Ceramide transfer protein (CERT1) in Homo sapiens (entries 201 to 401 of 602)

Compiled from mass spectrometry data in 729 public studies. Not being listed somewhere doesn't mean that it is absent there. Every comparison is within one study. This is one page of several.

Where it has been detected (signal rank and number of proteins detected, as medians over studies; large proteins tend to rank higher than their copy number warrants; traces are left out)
mesangial cells	no. 2800 of 6800 (1 study)
kidney	no. 2500 of 5400 (2 studies, 2200 to 2800)
A1847 cells	no. 2300 of 4400 (1 study)
KM12SM cells	no. 2800 of 6700 (1 study)
CD4+ T cells	no. 3000 of 7700 (2 studies)
diffuse intrinsic pontine glioma cells	no. 2100 of 3800 (1 study)
SW620 cells	no. 2800 of 6800 (3 studies, 2700 to 4200)
embryoid bodies	no. 2900 of 7200 (1 study)
KM12 cells	no. 2600 of 5500 (2 studies, 1300 to 3800)
K562 cells	no. 2700 of 6200 (18 studies, middle half 2100 to 3100)
UT-7 cells	no. 2700 of 5900 (1 study)
HLE-B3 cells	no. 2400 of 4600 (1 study)
PLB-985 cells	no. 2700 of 5900 (1 study)
CA1 region of hippocampus	no. 2500 of 5300 (1 study)
iPSC-derived cardiac cells	no. 2900 of 6800 (1 study)
liver endothelial cells	no. 3200 of 8400 (1 study)
patient-derived glioblastoma cells	no. 2200 of 4100 (1 study)
SW1463 cells	no. 3300 of 8600 (1 study)
acute myeloid leukemia cells	no. 2300 of 4300 (1 study)
MOLM-13 cells	no. 3100 of 7600 (2 studies, 2500 to 3700)
Huh7 cells (Homo sapiens with MERS coronavirus)	no. 2900 of 6900 (1 study)
colorectal cancer organoids	no. 2800 of 6300 (2 studies, 1800 to 3800)
pancreatic stellate cells	no. 2300 of 4200 (1 study)
interventricular septum	no. 2600 of 5400 (1 study)
hepatic progenitor cells	no. 2100 of 3400 (1 study)
iPSC-derived cardiomyocyte differentiation culture	no. 2400 of 4400 (1 study)
SK-HEP-1 cells	no. 2200 of 3600 (1 study)
Panc 10.05 cells	no. 2600 of 5500 (1 study)
SK-OV-3 cells	no. 2100 of 3400 (2 studies, 2000 to 2200)
neuroblastoma cells	no. 2200 of 3800 (1 study)
T cells	no. 2400 of 4400 (3 studies, 1800 to 2600)
induced neurons	no. 2900 of 6700 (4 studies, 1900 to 4600)
LP-1 cells	no. 3200 of 8100 (1 study)
valve interstitial cells	no. 3100 of 7600 (1 study)
EOL-1 cells	no. 2800 of 5900 (1 study)
coronary artery smooth muscle cells	no. 2200 of 3700 (2 studies, 2100 to 2300)
HUVEC-CS cells	no. 2800 of 5900 (1 study)
telencephalic organoids	no. 2800 of 5900 (1 study)
HEL92.1.7 cells	no. 2800 of 5800 (1 study)
mature monocyte-derived dendritic cells (Homo sapiens with human herpesvirus 2)	no. 2200 of 3800 (1 study)
cardiac organoids	no. 2600 of 5200 (2 studies, 2600 to 2700)
BE(2)-C cells	no. 3100 of 7400 (1 study)
mature monocyte-derived dendritic cells	no. 2200 of 3800 (1 study)
LS174T cells	no. 2800 of 6000 (1 study)
THP-1 cells	no. 2800 of 6000 (9 studies, middle half 2000 to 3200)
lentoid bodies	no. 3400 of 8700 (1 study)
skeletal muscle myotubes	no. 2200 of 3600 (1 study)
OMM2.5 cells	no. 2100 of 3400 (1 study)
bone marrow mesenchymal stromal cells	no. 2800 of 5800 (1 study)
HFFF-TERT fibroblasts	no. 3000 of 6900 (2 studies, 2700 to 3300)
monocytes (Homo sapiens with Zika virus)	no. 2000 of 2800 (1 study)
prostate tumor orthograft (Homo sapiens with Mus musculus)	no. 2000 of 3000 (1 study)
iPSC-derived neurons	no. 3200 of 7500 (4 studies, 3100 to 3400)
JeKo-1 cells	no. 2800 of 5500 (1 study)
THP-1 macrophages	no. 2800 of 5500 (5 studies, 1100 to 3500)
OKF6/TERT1 cells	no. 2400 of 4100 (1 study)
keratinocytes	no. 2400 of 4000 (3 studies, 2300 to 2900)
platelets	no. 2200 of 3500 (4 studies, 2100 to 2400)
adipocytes	no. 2300 of 3700 (2 studies, 1700 to 2900)
mobilized peripheral blood CD34+ cells	no. 3400 of 8300 (1 study)
adipose tissue mast cells	no. 2000 of 3000 (1 study)
1BR3-hTERT cells	no. 3200 of 7400 (1 study)
A549-hACE2 cells (Homo sapiens with Severe acute respiratory syndrome coronavirus 2)	no. 3100 of 6700 (1 study)
SK-N-BE(2) cells	no. 3000 of 6600 (2 studies, 2500 to 3600)
OCI-AML5 cells	no. 2900 of 5900 (1 study)
leukemic stem/progenitor cells	no. 3300 of 7800 (1 study)
esophagus	no. 2900 of 5900 (2 studies, 2300 to 3500)
H1792 cells	no. 2000 of 2900 (1 study)
AMO-1 cells	no. 2400 of 3900 (2 studies, 1600 to 3100)
kidney cortex	no. 3000 of 6200 (1 study)
MOLT-4 cells	no. 2800 of 5600 (2 studies, 2300 to 3300)
HPAF-II cells	no. 2700 of 4900 (1 study)
kidney tubulointerstitium	no. 3100 of 6800 (1 study)
MCF7 and T47D cells	no. 3300 of 7400 (1 study)
U251 cells	no. 3100 of 6600 (2 studies, 2100 to 4000)
cancer-associated fibroblasts	no. 3100 of 6700 (2 studies, 2600 to 3600)
Hs 578T cells	no. 2800 of 5600 (2 studies, 1800 to 3900)
SH-SY5Y cells	no. 3400 of 8000 (10 studies, middle half 2900 to 4200)
A549-hACE2 cells	no. 3100 of 6700 (1 study)
SK-MEL-239 cells	no. 2600 of 4700 (1 study)
fibroblasts (Homo sapiens with Human betaherpesvirus 5)	no. 3200 of 6900 (1 study)
monocyte-derived mature dendritic cells (Homo sapiens with Human alphaherpesvirus 2)	no. 2400 of 3900 (1 study)
Kasumi-1 cells	no. 2600 of 4500 (3 studies, 1700 to 2900)
limbal epithelial stem cells	no. 2400 of 4100 (1 study)
MDA-MB-415 cells	no. 2400 of 4000 (1 study)
mesenchymal stem cells	no. 3200 of 6900 (2 studies, 2800 to 3600)
iPSC-derived astrocytes	no. 3200 of 6900 (2 studies, 2300 to 4100)
prostate cancer organoids	no. 3200 of 7100 (1 study)
mature monocyte-derived dendritic cells (Homo sapiens with human herpesvirus 1)	no. 2400 of 3800 (1 study)
HFFF-TERT fibroblasts (Homo sapiens with Vaccinia virus)	no. 3200 of 6900 (2 studies, 2900 to 3600)
pericytes (Homo sapiens with Severe acute respiratory syndrome coronavirus 2)	no. 3100 of 6500 (1 study)
Huh7 cells	no. 3400 of 7600 (7 studies, 2800 to 4200)
enteroids	no. 3100 of 6300 (1 study)
HMy2.C1R cells	no. 3400 of 7700 (1 study)
dermal fibroblasts	no. 2900 of 5800 (4 studies, 2400 to 3600)
KCNR cells	no. 3600 of 8700 (1 study)
pericytes	no. 3100 of 6500 (1 study)
Huh7 cells (Homo sapiens with Severe acute respiratory syndrome coronavirus 2)	no. 3000 of 5900 (2 studies, 1900 to 4100)
SaOS-2 cells	no. 3200 of 7000 (1 study)
cortical organoids	no. 2700 of 4700 (2 studies, 2200 to 3100)
aortic endothelial cells	no. 3000 of 6100 (2 studies, 2300 to 3800)
breast	no. 3000 of 5900 (1 study)
Huh7 cells (Homo sapiens with SARS coronavirus)	no. 3100 of 6500 (1 study)
peripheral blood mononuclear cells	no. 3000 of 6100 (4 studies, 1800 to 3400)
HEK293T cells	no. 3100 of 6400 (23 studies, middle half 2500 to 3800)
skull bone marrow	no. 2600 of 4300 (1 study)
RPMI-8226 cells	no. 3100 of 6200 (2 studies, 2400 to 3800)
neural progenitor cells	no. 3300 of 7300 (3 studies, 3200 to 3700)
A549-ACE2 cells	no. 2900 of 5700 (3 studies, 1400 to 3300)
granulosa cells	no. 2700 of 4600 (1 study)
skin fibroblasts	no. 3000 of 5700 (3 studies, 1500 to 4700)
2-cell embryo	no. 3100 of 6100 (1 study)
ChiPS4 cells	no. 2400 of 3900 (1 study)
OECM-1 cells	no. 3200 of 6700 (1 study)
HL-60 cells	no. 3000 of 5600 (2 studies, 2900 to 3000)
kidney endothelial cells	no. 3600 of 8500 (1 study)
MEG-01 cells	no. 3400 of 7300 (2 studies, 3200 to 3500)
peripheral blood leukemia cells	no. 3000 of 5600 (3 studies, 2800 to 3200)
dermal lymphatic endothelial cells	no. 2700 of 4600 (1 study)
Panc-1 cells	no. 3200 of 6600 (5 studies, 3100 to 3800)
pluripotent stem cells	no. 3000 of 5600 (1 study)
DLD-1 cells	no. 3800 of 9300 (2 studies, 3700 to 4000)
HPAC cells	no. 3100 of 6100 (1 study)
proximal tubular epithelial cells	no. 3200 of 6400 (1 study)
thyroid gland	no. 2600 of 4100 (2 studies, 2200 to 2900)
pericytes (Homo sapiens with Human immunodeficiency virus 1 with Severe acute respiratory syndrome coronavirus 2)	no. 3200 of 6500 (1 study)
MV4-11 cells	no. 3300 of 6700 (5 studies, 2500 to 4200)
pancreatic cancer cells	no. 3300 of 7000 (2 studies, 3200 to 3500)
PSN1 cells	no. 3800 of 8900 (1 study)
HAP1 cells	no. 3400 of 7100 (9 studies, middle half 2800 to 4000)
articular chondrocytes	no. 3400 of 7200 (1 study)
hippocampus	no. 2700 of 4700 (2 studies, 2700 to 2800)
TT cells	no. 3600 of 8100 (1 study)
HUVEC	no. 3500 of 7500 (4 studies, 3200 to 4100)
medulloblastoma	no. 3500 of 7700 (2 studies, 3100 to 3900)
breast tumor	no. 3300 of 6700 (1 study)
carotid atherosclerotic plaque	no. 2700 of 4400 (1 study)
pancreas	no. 3200 of 6300 (2 studies, 2500 to 3900)
Flp-In 293 cells	no. 3500 of 7700 (1 study)
cerebral cortex	no. 3000 of 5600 (1 study)
MelJuSo cells	no. 3300 of 6700 (1 study)
lung endothelial cells	no. 3700 of 8500 (1 study)
AML blasts	no. 2900 of 5000 (1 study)
C3A cells	no. 2400 of 3400 (1 study)
D283 Med cells	no. 4000 of 9600 (1 study)
A375 cells	no. 3200 of 6200 (9 studies, middle half 2900 to 3500)
cardiac endothelial cells	no. 3700 of 8400 (1 study)
peripheral blood AML blasts	no. 3000 of 5500 (1 study)
intestinal organoid monolayers (Homo sapiens with microbial community)	no. 3200 of 6300 (1 study)
dentate gyrus	no. 2800 of 4900 (1 study)
brain endothelial cells	no. 3800 of 8500 (1 study)
A549-ACE2 cells (Homo sapiens with Severe acute respiratory syndrome coronavirus 2)	no. 3100 of 5700 (3 studies, 1300 to 3400)
BT-20 cells	no. 3700 of 8100 (1 study)
A549-ACE2 cells (Homo sapiens with Severe acute respiratory syndrome-related coronavirus)	no. 3100 of 5700 (1 study)
H460 cells	no. 3300 of 6500 (1 study)
lung tumor	no. 3100 of 5700 (2 studies, 2400 to 3700)
Capan-2 cells	no. 2900 of 4900 (1 study)
H1299 cells	no. 3600 of 7500 (2 studies, 2000 to 5100)
skin organoid epidermis	no. 3500 of 7100 (1 study)
substantia nigra	no. 3000 of 5200 (1 study)
blood outgrowth endothelial cells	no. 3800 of 8300 (1 study)
liver	no. 3000 of 5400 (8 studies, middle half 2800 to 3300)
cerebral organoids	no. 3500 of 7200 (4 studies, 2700 to 4000)
22Rv1 cells	no. 3400 of 6700 (3 studies, 1500 to 3700)
gastric cancer cell lines	no. 3600 of 7500 (1 study)
HepG2 cells	no. 3600 of 7700 (13 studies, middle half 3300 to 4500)
LNCaP AI cells	no. 3400 of 6700 (1 study)
NCI-H1975 cells	no. 3700 of 7900 (1 study)
Ewing sarcoma xenograft tumors (Homo sapiens with Mus musculus)	no. 3100 of 5600 (1 study)
T24 cells	no. 3700 of 7700 (2 studies, 2900 to 4400)
trophoblast stem cells	no. 2800 of 4400 (1 study)
MIA PaCa-2 cells	no. 3300 of 6100 (8 studies, middle half 2800 to 3700)
LM3 cells	no. 3000 of 5300 (1 study)
HEK293 cells	no. 3500 of 7100 (30 studies, middle half 2900 to 4000)
H441 cells	no. 3700 of 7700 (2 studies, 3600 to 3900)
EGI-1 cells	no. 3200 of 5800 (1 study)
blastocyst	no. 3200 of 5800 (1 study)
THP-1 cells (Homo sapiens with Semliki Forest virus)	no. 3000 of 4900 (1 study)
prostate cancer cells	no. 4200 of 9600 (1 study)
SW1990 cells	no. 3600 of 7000 (1 study)
memory T cells	no. 3200 of 5500 (1 study)
QBI-293 cells	no. 3600 of 7000 (1 study)
exocrine pancreas	no. 3300 of 5800 (2 studies, 3100 to 3400)
SUM159PT cells	no. 3200 of 5600 (5 studies, 2000 to 3800)
patient-derived tumoroids	no. 3500 of 6600 (1 study)
monocyte-derived mature dendritic cells (Homo sapiens with Human alphaherpesvirus 1)	no. 2700 of 3900 (1 study)
neural stem cells	no. 3900 of 8400 (2 studies, 3200 to 4700)
SNU-387 cells	no. 3400 of 6300 (2 studies, 2900 to 3900)
PC-3 cells	no. 3600 of 7200 (6 studies, 1300 to 4500)
Flp-In T-REx 293 cells	no. 3900 of 8300 (1 study)
NCI-H292 cells	no. 3300 of 6000 (1 study)
liver sinusoidal endothelial cells	no. 3600 of 6800 (1 study)
jejunal enterocytes	no. 3400 of 6200 (1 study)
OV81.2 cells	no. 3700 of 7200 (1 study)
AML cells	no. 3300 of 5800 (4 studies, 3300 to 3500)
MDA-MB-468 cells	no. 3600 of 6700 (3 studies, 2200 to 3700)
cultured cancer cells	no. 4000 of 8300 (1 study)
ovarian tumor	no. 3700 of 7300 (3 studies, 3000 to 4200)
OE33 cells	no. 2900 of 4600 (2 studies, 2200 to 3700)
LS1034 cells	no. 3900 of 7900 (1 study)
SiHa cells (Homo sapiens with Human papillomavirus type 16)	no. 2700 of 3900 (1 study)